E3 ubiquitin/ISG15 ligase TRIM25 (Trim25), Rattus norvegicus [D4A9N5]

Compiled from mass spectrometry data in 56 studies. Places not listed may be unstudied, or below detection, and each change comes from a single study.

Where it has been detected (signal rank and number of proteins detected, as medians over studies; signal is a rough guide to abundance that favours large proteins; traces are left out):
• neurointermediate lobe of pituitary | no. 990 of 7400 (2 studies, 940 to 1000)
• cultured neuronal cells | no. 990 of 6300 (1 study)
• R28 cells | no. 830 of 4200 (1 study)
• INS-1 cells | no. 1100 of 5000 (1 study)
• NR8383 cells | no. 1300 of 6000 (1 study)
• INS-1E cells | no. 1300 of 6300 (2 studies, 1300 to 1400)
• heart left ventricle | no. 1000 of 3300 (4 studies, 710 to 2100)
• cardiomyocytes | no. 1200 of 4200 (2 studies, 940 to 1500)
• prostate | no. 1200 of 3900 (1 study)
• left ventricle | no. 1400 of 5400 (1 study)
• right ventricle | no. 1500 of 5300 (1 study)
• cardiomyocyte-neuron co-culture | no. 1000 of 2500 (1 study)
• right atrium | no. 1500 of 5700 (1 study)
• left atrium | no. 1500 of 5600 (1 study)
• liver | no. 1300 of 3700 (7 studies, 660 to 2300)
• primitive heart tube | no. 2000 of 7100 (1 study)
• submandibular gland | no. 1600 of 4700 (1 study)
• heart | no. 1600 of 4400 (7 studies, 1200 to 2400)
• ovary | no. 1200 of 2400 (1 study)
• PC12 cells | no. 1500 of 3700 (2 studies, 1200 to 1900)
• bone marrow mesenchymal stromal cells | no. 2200 of 7300 (1 study)
• glomerulus | no. 2000 of 6200 (1 study)
• biotube graft | no. 1000 of 1600 (1 study)
• lung | no. 2400 of 7600 (2 studies, 2100 to 2600)
• kidney | no. 2500 of 7600 (2 studies, 2000 to 3100)
• heart primordium | no. 2600 of 7200 (1 study)
• spinal cord | no. 2500 of 6900 (2 studies, 2000 to 3000)
• atrial cardiomyocytes | no. 2200 of 4400 (1 study)
• RCS cells | no. 2000 of 3400 (1 study)
• kidney tubules | no. 2600 of 5900 (1 study)
• Sertoli cells | no. 2300 of 4400 (1 study)
• astrocytes | no. 2200 of 3700 (1 study)
• trigeminal ganglion | no. 3400 of 4800 (1 study)

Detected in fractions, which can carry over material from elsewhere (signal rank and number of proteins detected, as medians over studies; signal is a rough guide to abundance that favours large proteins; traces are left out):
• INS-1E cells, membranes | no. 840 of 9300 (1 study)
• liver, microsomes | no. 1000 of 5400 (1 study)
• INS-1E cells, cytoplasm | no. 1400 of 6800 (1 study)

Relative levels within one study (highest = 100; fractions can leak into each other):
• fractions of INS-1E cells: membranes 100, whole 63, cytoplasm 59, nucleus 21

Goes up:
• right cerebral cortex of adult rats | MCAO with 14 days reperfusion vs sham | 2-fold (n=4)
• hippocampus of young (1.5-month-old) male rats | NHE6 knockout vs wild type | 1.3-fold (n=7)
• hippocampus of 8.5-month-old male rats | NHE6 knockout vs wild type | 1.7-fold (n=7)
• membrane-enriched fraction of rat L6 myoblast cell line differentiated into myotubes | 3 days of differentiation vs undifferentiated myoblasts | 1.6-fold (n=3)
• membrane-enriched fraction of rat L6 myoblast cell line differentiated into myotubes | 7-day myotubes vs undifferentiated myoblasts | 1.8-fold (n=3)
• neonatal rat ventricular myocytes in culture | Tbx18 transduction vs GFP transduction | 1.4-fold (n=5)

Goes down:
• hearts of young Sprague-Dawley rats, males and females pooled | doxorubicin vs saline | 1.5-fold (n=6)

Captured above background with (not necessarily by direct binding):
• RNA-interactome-capture pull-downs from cultured neonatal rat cardiomyocytes | UV crosslinked vs non-crosslinked, phenylephrine-treated cells | 5.4-fold (n=2)
• RFP-Trap pull-downs from neonatal rat ventricular myocytes | PDE2A2-mCherry pull-down vs mCherry alone | quantified only in PDE2A2 bait (n=3)

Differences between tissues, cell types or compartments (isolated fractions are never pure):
• Rattus norvegicus | cardiac fibroblasts vs cardiomyocytes | 2.4-fold lower (n=3)
• femoral bone tissue of rats | defect callus with scaffold vs contralateral bone, diabetic rats, 21 days | 1.4-fold lower (n=4)
• Rattus norvegicus INS-1E cells | nucleus vs total lysate | 3.1-fold lower (n=3)
• Rattus norvegicus | lung vs kidney | 1.7-fold higher (n=4)